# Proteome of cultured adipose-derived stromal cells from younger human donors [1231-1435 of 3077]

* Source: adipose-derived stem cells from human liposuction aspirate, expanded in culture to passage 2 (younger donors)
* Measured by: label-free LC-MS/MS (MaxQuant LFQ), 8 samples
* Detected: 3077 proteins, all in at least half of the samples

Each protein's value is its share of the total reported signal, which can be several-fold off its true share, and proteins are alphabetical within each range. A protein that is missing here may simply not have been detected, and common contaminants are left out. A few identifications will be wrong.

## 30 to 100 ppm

* AAAS
* ABCF2
* ABHD14B
* ABI1
* ABR
* ABRACL
* ACAT2
* ACIN1
* ACOT9
* ACOX1
* ADD1
* AIFM1
* AKR7A2
* ALDH1B1
* ANP32E
* APOBEC3C
* ARF5
* ARPC5L
* ATP6V1A
* BAG3
* BCAP31
* BCLAF1
* BGN
* BLVRA
* BOLA2
* BRIX1
* CAPG
* CAST
* CBR3
* CBX1
* CBX5
* CDH2
* CDV3
* CELF1
* CEP170
* CLINT1
* COPS3
* COX7C
* CRK
* CTSZ
* DDAH2
* DDX54
* DECR1
* DNAJC8
* DNM2
* DUT
* DYNC1LI2
* ECE1
* EHD4
* EIF2AK2
* EMD
* EPB41L2
* ERLIN1
* FAM120A
* FAM98B
* FBLIM1
* FLII
* FXR2
* GBF1
* GET3
* GMFB
* GOLGA3
* GOLGB1
* GOSR2
* GRB2
* GRWD1
* GTPBP4
* HDGFL2
* HEBP1
* HEXB
* HSBP1
* HSD17B12
* HSDL2
* IDH3A
* IFI16
* IGF2BP2
* ITGA1
* ITGA2
* ITGB5
* IVD
* KANK2
* KLC1
* LAMB2
* LAMTOR1
* LAMTOR3
* LAP3
* LARS1
* LMF2
* LRRC47
* LSM8
* LSS
* LUC7L2/FMC1
* LYPLA1
* MACF1
* MAP1S
* MAP4K4
* MARS1
* MCM2
* MCM3
* MCM4
* MXRA7
* MYBBP1A
* NAA10
* NCAPD2
* NDUFA8
* NDUFAB1
* NDUFB10
* NDUFS3
* NDUFV1
* NDUFV2
* NEXN
* NIP7
* NPLOC4
* NPTN
* NUP133
* NXF1
* P3H3
* P3H4
* PACSIN2
* PCK2
* PCOLCE
* PDLIM4
* PEPD
* PFKL
* PITPNB
* PITRM1
* PLXNB2
* PNN
* POTEE/POTEF
* PPP1R7
* PPP3CA
* PRAF2
* PRKAR2A
* PROCR
* PRPF40A
* PSMD5
* PSMD9
* PTX3
* PURA
* PWP1
* PYCR1
* RAB21
* RAD50
* RAE1
* RAP1A
* RBM4
* RBX1
* RFTN1
* RHBDF2
* RNPEP
* RNPS1
* RPA3
* RRAS2
* RTN3
* SAR1B
* SARNP
* SDCBP
* SDF2L1
* SDF4
* SEC11A
* SEC24C
* SEC61A1
* SEC63
* SKIC8
* SMARCC2
* SMC1A
* SMTN
* SMU1
* SNRNP40
* SNRPA1
* SNRPB2
* SOD1
* SPCS3
* SRPRB
* SRRT
* SRSF5
* SSBP1
* STAU1
* STK24
* SUCLG1
* SUCLG2
* SYPL1
* TIMM50
* TIMP1
* TMX3
* TNKS1BP1
* TOP1
* TOR1AIP1
* TPP2
* TRAP1
* TRIM32
* TRIO
* TRMT112
* TSN
* TSPAN4
* TXNDC17
* UBA2
* UBE2I
* UBE2K
* UBE2M
* VKORC1
* VTA1
* WDFY1
* WDR12
* ZC3HAV1